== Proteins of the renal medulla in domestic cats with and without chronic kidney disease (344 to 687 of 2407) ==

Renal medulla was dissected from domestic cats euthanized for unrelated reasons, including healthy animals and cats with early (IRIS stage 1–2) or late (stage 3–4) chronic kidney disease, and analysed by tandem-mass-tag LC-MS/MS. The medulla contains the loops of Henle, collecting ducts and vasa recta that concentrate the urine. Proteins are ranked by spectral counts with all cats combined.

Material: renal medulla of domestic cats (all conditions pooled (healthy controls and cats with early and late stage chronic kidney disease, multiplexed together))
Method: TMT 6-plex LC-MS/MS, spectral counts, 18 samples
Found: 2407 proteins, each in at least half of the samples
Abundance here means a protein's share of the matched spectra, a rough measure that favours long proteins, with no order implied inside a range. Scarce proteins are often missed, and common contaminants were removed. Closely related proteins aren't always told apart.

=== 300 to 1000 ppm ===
A0A291NH67 (Ig lambda variable)
A0ABI7VVB3 (ADP/ATP translocase)
A0ABI7W796 (Fatty acid binding protein 5)
A0ABI7W889 (Sushi domain-containing protein)
A0ABI7WIZ7 (RRM domain-containing protein)
A0ABI7X3A1 (Ras-related protein Rab-14)
A0ABI7XFM9 (Superoxide dismutase)
A0ABI7Y1J8 (Ig-like domain-containing protein)
A0ABI7Y1N6 (Ig-like domain-containing protein)
A0ABI7Y275 (Ig-like domain-containing protein)
A0ABI7Y544 (Dynamin-1-like protein)
A0ABI7YKF6 (2-iminobutanoate/2-iminopropanoate deaminase)
A0ABI7ZEY2 (glutathione transferase)
A0ABI8A408 (Coronin)
A0ABI8AGE4 (Carbonyl reductase 1)
A0ABI8AKY7 (Aspartate dehydrogenase domain-containing protein)
A0ABI8ARM0 (Elongation factor 1-gamma)
A0ABI8ASK9 (Carnitine palmitoyltransferase 1A)
AADAT (Aminotransferase class I/classII large domain-containing protein)
AARS1 (Alanine--tRNA ligase)
ABHD14B (Putative protein-lysine deacylase ABHD14B)
ACADS (short-chain acyl-CoA dehydrogenase)
ACE2 (Angiotensin-converting enzyme 2)
ACMSD (2-amino-3-carboxymuconate-6-semialdehyde decarboxylase)
ACOT13 (Thioesterase domain-containing protein)
ACSF2 (Medium-chain acyl-CoA ligase ACSF2, mitochondrial)
ACSM3 (medium-chain acyl-CoA ligase)
ACSS1 (Acetyl-coenzyme A synthetase)
ADH1C (alcohol dehydrogenase)
ADH5 (S-(hydroxymethyl)glutathione dehydrogenase)
ADK (Adenosine kinase)
AFG3L2 (AAA+ ATPase domain-containing protein)
AGXT (Alanine--glyoxylate aminotransferase)
AHCYL2 (S-adenosyl-L-homocysteine hydrolase NAD binding domain-containing protein)
AIMP1 (tRNA-binding domain-containing protein)
AK1 (Adenylate kinase isoenzyme 1)
AKAP12 (A kinase-anchoring proteins AKAP-5 and AKAP-12 calmodulin (CaM)-binding domain-containing protein)
AKR1B1 (NADP-dependent oxidoreductase domain-containing protein)
ALDH5A1 (Succinate-semialdehyde dehydrogenase)
ALDH9A1 (Aldehyde dehydrogenase domain-containing protein)
ANK2 (Ankyrin 2)
ANP32A (Acidic leucine-rich nuclear phosphoprotein 32 family member)
ANXA11 (Annexin)
ANXA13 (Annexin)
ANXA5 (Annexin)
AP2A1 (AP-2 complex subunit alpha)
AP2A2 (AP-2 complex subunit alpha)
AP2M1 (AP-2 complex subunit mu)
APMAP (Adipocyte plasma membrane-associated protein)
APOB (Vitellogenin domain-containing protein)
ARCN1 (Coatomer subunit delta)
ARF3 (ADP ribosylation factor 1)
ARHGAP1 (Rho GTPase activating protein 1)
ARHGDIA (Rho GDP-dissociation inhibitor 1)
ARHGDIB (Rho GDP dissociation inhibitor beta)
ARPC2 (Arp2/3 complex 34 kDa subunit)
ASAH1 (Acid ceramidase)
ASL (Argininosuccinate lyase)
ASPH (Aspartate beta-hydroxylase)
ATIC (Bifunctional purine biosynthesis protein ATIC)
ATP5PD (ATP synthase subunit d, mitochondrial)
ATP5PO (ATP synthase peripheral stalk subunit OSCP, mitochondrial)
ATP6V1C1 (V-type proton ATPase subunit C)
ATP6V1E1 (ATPase H+ transporting V1 subunit E1)
ATP6V1H (V-type proton ATPase subunit H)
AUH (AU RNA binding methylglutaconyl-CoA hydratase)
BBOX1 (gamma-butyrobetaine dioxygenase)
BCAM (Ig-like domain-containing protein)
BCKDHB (3-methyl-2-oxobutanoate dehydrogenase (2-methylpropanoyl-transferring))
BLVRB (NAD(P)-binding domain-containing protein)
C5 (Complement C5)
C7 (Complement component C7)
C9 (Complement component C9)
CALB1 (Calbindin)
CALB2 (VOC domain-containing protein)
CALU (Calumenin)
CANX (Calnexin)
CAPG (Gelsolin-like domain-containing protein)
CAPN2 (Calpain-2 catalytic subunit)
CAPZA1 (F-actin-capping protein subunit alpha)
CAPZB (F-actin-capping protein subunit beta)
CAST (Calpastatin)
CAVIN1 (Caveolae associated protein 1)
CBLIF (FAD/NAD(P)-binding domain-containing protein)
CBR3 (Carbonyl reductase (NADPH))
CDC42 (Cell division control protein 42 homolog)
CES2 (Carboxylic ester hydrolase)
CES5A (Carboxylesterase 5A)
CFI (Acrosin)
CHCHD3 (Coiled-coil-helix-coiled-coil-helix domain containing 3)
CHDH (Choline dehydrogenase)
CKB (Creatine kinase B-type)
CKMT1B (Creatine kinase U-type, mitochondrial)
CLIC1 (Chloride intracellular channel protein)
CLYBL (Citramalyl-CoA lyase)
CNN2 (Calponin)
COL18A1 (Thrombospondin-like N-terminal domain-containing protein)
COL6A1 (VWFA domain-containing protein)
COPB2 (Coatomer subunit beta')
COPS4 (COP9 signalosome complex subunit 4)
COX5B (Cytochrome c oxidase subunit 5B, mitochondrial)
CRAT (Choline/carnitine acyltransferase domain-containing protein)
CRYM (Ketimine reductase mu-crystallin)
CSRP1 (Cysteine and glycine-rich protein 1)
CTNNB1 (Catenin beta 1)
CTSB (Cathepsin B)
CTTN (SH3 domain-containing protein)
CYB5R1 (NADH-cytochrome b5 reductase)
CYP4A11 (Cytochrome P450 family 4 subfamily A member 11)
DAB2 (PID domain-containing protein)
DAO (D-amino-acid oxidase)
DARS1 (Aspartate--tRNA ligase, cytoplasmic)
DCTN1 (Dynactin subunit 1)
DCTN2 (Dynactin subunit 2)
DDO (D-aspartate oxidase)
DDOST (Dolichyl-diphosphooligosaccharide--protein glycosyltransferase 48 kDa subunit)
DDX39B (RNA helicase)
DDX3X (RNA helicase)
DDX5 (Probable ATP-dependent RNA helicase DDX5)
DHTKD1 (2-oxoadipate dehydrogenase complex component E1)
DHX9 (RNA helicase)
DLST (Dihydrolipoyllysine-residue succinyltransferase component of 2-oxoglutarate dehydrogenase complex, mitochondrial)
DNPEP (Aspartyl aminopeptidase)
DPEP1 (Dipeptidase)
DPYD (Dihydropyrimidine dehydrogenase)
ECH1 (Enoyl-CoA hydratase 1)
ECI1 (Enoyl-CoA delta isomerase 1)
ECI2 (Enoyl-CoA delta isomerase 2)
EEA1 (Early endosome antigen 1)
EEF1B2 (Elongation factor 1-beta)
EFTUD2 (116 kDa U5 small nuclear ribonucleoprotein component)
EHD3 (EH domain containing 3)
EIF2S1 (Eukaryotic translation initiation factor 2 subunit 1)
EIF5A (Eukaryotic translation initiation factor 5A)
ENPEP (Aminopeptidase)
EPHX2 (AB hydrolase-1 domain-containing protein)
ERP29 (Endoplasmic reticulum resident protein 29)
ESD (S-formylglutathione hydrolase)
ESYT1 (Extended synaptotagmin 1)
ETF1 (Eukaryotic peptide chain release factor subunit 1)
ETHE1 (Metallo-beta-lactamase domain-containing protein)
FABP4 (Cytosolic fatty-acid binding proteins domain-containing protein)
FAHD2A (Fumarylacetoacetase-like C-terminal domain-containing protein)
FBLN1 (Fibulin-1)
FHL1 (LIM zinc-binding domain-containing protein)
FMO1 (Dimethylaniline monooxygenase)
FUBP1 (K Homology domain-containing protein)
GALM (Aldose 1-epimerase)
GCAT (Aminotransferase class I/classII large domain-containing protein)
GK (glycerol kinase)
GLDC (Glycine cleavage system P protein)
GLS (glutaminase)
GLYAT (Glycine N-acyltransferase-like protein)
GMPR (GMP reductase)
GNB1 (G protein subunit beta 1)
GNB2 (G protein subunit beta 2)
GPD1L (Glycerol-3-phosphate dehydrogenase)
GSS (Glutathione synthetase)
GSTZ1 (maleylacetoacetate isomerase)
H2AC19 (Histone H2A)
HACL1 (2-hydroxyacyl-CoA lyase)
HAO2 (FMN hydroxy acid dehydrogenase domain-containing protein)
HBB (Hemoglobin subunit beta-A/B)
HDGF (PWWP domain-containing protein)
HMGB1 (HMG box domain-containing protein)
HMGCLL1 (Acetyl-CoA acetyltransferase 2)
HNRNPA1 (RRM domain-containing protein)
HNRNPA3 (RRM domain-containing protein)
HNRNPC (RRM domain-containing protein)
HNRNPH1 (RRM domain-containing protein)
HNRNPUL2 (Uncharacterized protein)
HP1BP3 (Heterochromatin protein 1-binding protein 3)
HRG (Histidine-rich glycoprotein)
HSD17B10 (Ketoreductase domain-containing protein)
HSPA2 (Heat shock protein family A (Hsp70) member 2)
HSPB1 (Heat shock protein beta-1)
HYOU1 (Hypoxia up-regulated protein 1)
IARS2 (isoleucine--tRNA ligase)
IDH3A (Isocitrate dehydrogenase)
IDH3B (Isocitrate dehydrogenase)
IDH3G (Isocitrate dehydrogenase)
ILF2 (DZF domain-containing protein)
ILF3 (Interleukin enhancer binding factor 3)
ILVBL (2-hydroxyacyl-CoA lyase 2)
IPO5 (Importin N-terminal domain-containing protein)
ISOC1 (Isochorismatase domain-containing protein 1)
ITIH3 (Inter-alpha-trypsin inhibitor heavy chain H3)
KIF5B (Kinesin-like protein)
KRT18 (IF rod domain-containing protein)
KRT7 (Keratin, type II cytoskeletal 7)
LASP1 (LIM and SH3 domain protein 1)
LDHD (D-lactate dehydrogenase (cytochrome))
LETM1 (Mitochondrial proton/calcium exchanger protein)
LGALS1 (Galectin)
LGALS3BP (Galectin-3-binding protein)
LIPA (Lipase A, lysosomal acid type)
LMNB2 (Lamin B2)
LOC101086441 (Flavin-containing monooxygenase)
LOC101098145 (Dehydrogenase/reductase SDR family member 4)
LRBA (LPS responsive beige-like anchor protein)
LRG1 (LRRCT domain-containing protein)
LRP1 (EGF-like domain-containing protein)
LRPAP1 (LDL receptor related protein associated protein 1)
LTA4H (Leukotriene A(4) hydrolase)
LUM (Lumican)
MACROH2A1 (Macro domain-containing protein)
MAOA (Amine oxidase)
MAPRE1 (End-binding protein 1)
MATR3 (Matrin 3)
MCCC1 (Methylcrotonoyl-CoA carboxylase 1)
MCCC2 (methylcrotonoyl-CoA carboxylase)
MFGE8 (Milk fat globule EGF and factor V/VIII domain containing)
MMP7 (Matrilysin)
MYH14 (Myosin heavy chain 14)
MYL9 (EF-hand domain-containing protein)
NAAA (N-acylethanolamine-hydrolyzing acid amidase)
NAMPT (Nicotinamide phosphoribosyltransferase)
NAPRT (Nicotinate phosphoribosyltransferase)
NDRG1 (N-myc downstream-regulated gene 1 protein)
NDUFA9 (NADH dehydrogenase [ubiquinone] 1 alpha subcomplex subunit 9, mitochondrial)
NDUFS2 (NADH dehydrogenase [ubiquinone] iron-sulfur protein 2, mitochondrial)
NDUFS3 (NADH dehydrogenase [ubiquinone] iron-sulfur protein 3, mitochondrial)
NDUFS6 (NADH dehydrogenase [ubiquinone] iron-sulfur protein 6, mitochondrial)
NDUFV1 (NADH dehydrogenase [ubiquinone] flavoprotein 1, mitochondrial)
NFYB (EF-hand domain-containing protein)
NIPSNAP2 (NIPSNAP domain-containing protein)
NIT2 (Omega-amidase NIT2)
NONO (RRM domain-containing protein)
NPM1 (Nucleophosmin)
NUCB1 (Nucleobindin-1)
NUMA1 (Nuclear mitotic apparatus protein 1 N-terminal hook domain-containing protein)
OAT (Ornithine aminotransferase)
OSBP (Oxysterol-binding protein)
PABPC1 (Polyadenylate-binding protein)
PACSIN2 (Protein kinase C and casein kinase substrate in neurons 2)
PAK2 (non-specific serine/threonine protein kinase)
PARK7 (DJ-1/PfpI domain-containing protein)
PCBP1 (K Homology domain-containing protein)
PCYOX1 (Prenylcysteine oxidase 1)
PDK3 (Protein-serine/threonine kinase)
PDLIM1 (PDZ and LIM domain 1)
PDLIM5 (PDZ and LIM domain 5)
PDLIM7 (PDZ and LIM domain protein 7)
PEPD (Xaa-Pro dipeptidase)
PFKM (ATP-dependent 6-phosphofructokinase)
PGLS (6-phosphogluconolactonase)
PHB2 (Prohibitin)
PICALM (ENTH domain-containing protein)
PLIN3 (Perilipin)
PM20D2 (Xaa-Arg dipeptidase)
PNP (Purine nucleoside phosphorylase)
PON1 (Paraoxonase)
PPA2 (inorganic diphosphatase)
PPID (Peptidyl-prolyl cis-trans isomerase D)
PPP1CA (Serine/threonine-protein phosphatase)
PRDX2 (Peroxiredoxin-2)
PRELP (LRRNT domain-containing protein)
PRPF8 (MPN domain-containing protein)
PRPS2 (ribose-phosphate diphosphokinase)
PSMA6 (Proteasome subunit alpha type)
PSMC1 (AAA+ ATPase domain-containing protein)
PSMC2 (26S proteasome regulatory subunit 7)
PSMC4 (AAA+ ATPase domain-containing protein)
PSMC5 (Proteasome 26S subunit, ATPase 5)
PSMD1 (26S proteasome non-ATPase regulatory subunit 1)
PSMD11 (PCI domain-containing protein)
PSMD13 (26S proteasome non-ATPase regulatory subunit 13)
PSMD2 (26S proteasome non-ATPase regulatory subunit 2)
PSME1 (Proteasome activator complex subunit 1)
PTBP1 (Polypyrimidine tract-binding protein 1)
PTGR1 (Prostaglandin reductase 1)
PXN (Paxillin)
QPRT (Nicotinate-nucleotide pyrophosphorylase [carboxylating])
RAB11A (RAB11A, member RAS oncogene family)
RAB7A (Ras-related protein Rab-7a)
RAC1 (Rac family small GTPase 1)
RACK1 (Small ribosomal subunit protein RACK1)
RAP1B (small monomeric GTPase)
RBP1 (Cytosolic fatty-acid binding proteins domain-containing protein)
RETSAT (All-trans-retinol 13,14-reductase)
RGN (Regucalcin)
RNASE4 (Ribonuclease 4)
RNPEP (Peptidase M1 leukotriene A4 hydrolase/aminopeptidase C-terminal domain-containing protein)
RPL10A (Ribosomal protein)
RPL3 (Large ribosomal subunit protein uL3)
RPL4 (Large ribosomal subunit protein uL4)
RPL5 (Large ribosomal subunit protein uL18)
RPL7 (Large ribosomal subunit protein uL30)
RPL7A (60S ribosomal protein L7a)
RPLP0 (Large ribosomal subunit protein uL10)
RPN1 (Dolichyl-diphosphooligosaccharide--protein glycosyltransferase subunit 1)
RPS12 (40S ribosomal protein S12)
RPS2 (Small ribosomal subunit protein uS5)
RPS3A (Small ribosomal subunit protein eS1)
RPS9 (Small ribosomal subunit protein uS4)
RPSA (Small ribosomal subunit protein uS2)
RTCB (RNA-splicing ligase RtcB homolog)
RUVBL1 (RuvB-like helicase)
SAMHD1 (Deoxynucleoside triphosphate triphosphohydrolase SAMHD1)
SARDH (Sarcosine dehydrogenase)
SARS1 (serine--tRNA ligase)
SDHB (Succinate dehydrogenase [ubiquinone] iron-sulfur subunit, mitochondrial)
SEPTIN11 (Septin 11)
SEPTIN7 (Septin)
SERPINB1 (Serpin domain-containing protein)
SERPIND1 (Serpin domain-containing protein)
SERPINF2 (Serpin domain-containing protein)
SERPING1 (Serpin domain-containing protein)
SERPINH1 (Serpin H1)
SF3B1 (Splicing factor 3b subunit 1)
SFPQ (RRM domain-containing protein)
SHMT1 (Serine hydroxymethyltransferase)
SLC25A20 (Solute carrier family 25 member 20)
SLC25A3 (Solute carrier family 25 member 3)
SLC9A3R1 (Na(+)/H(+) exchange regulatory cofactor NHE-RF)
SNX2 (Sorting nexin-2)
SORBS2 (Sorbin and SH3 domain containing 2)
SPP2 (Secreted phosphoprotein 24)
ST13 (STI1 domain-containing protein)
STAT1 (Signal transducer and activator of transcription)
SUCLA2 (Succinate--CoA ligase)
SUCLG2 (Succinate--CoA ligase)
SYNCRIP (Synaptotagmin binding cytoplasmic RNA interacting protein)
TGM2 (Protein-glutamine gamma-glutamyltransferase 2)
TLN2 (Talin 2)
TMOD3 (Tropomodulin 3)
TOMM70 (Translocase of outer mitochondrial membrane 70)
TXNDC5 (protein disulfide-isomerase)
TXNRD1 (Thioredoxin reductase 1, cytoplasmic)
UBE2N (Ubiquitin conjugating enzyme E2 N)
UCHL1 (Ubiquitin carboxyl-terminal hydrolase)
UGGT1 (UDP-glucose glycoprotein glucosyltransferase 1)
UMOD (Uromodulin)
UQCRFS1 (Cytochrome b-c1 complex subunit Rieske, mitochondrial)
UTRN (Utrophin)
VARS1 (Valine--tRNA ligase)
VPS35 (Vacuolar protein sorting-associated protein 35)
VTN (SMB domain-containing protein)
WARS1 (Tryptophan--tRNA ligase, cytoplasmic)
XDH (Xanthine dehydrogenase/oxidase)
XPNPEP1 (X-prolyl aminopeptidase 1)
YWHAG (14-3-3 domain-containing protein)
YWHAZ (14-3-3 domain-containing protein)
ZYX (Zyxin)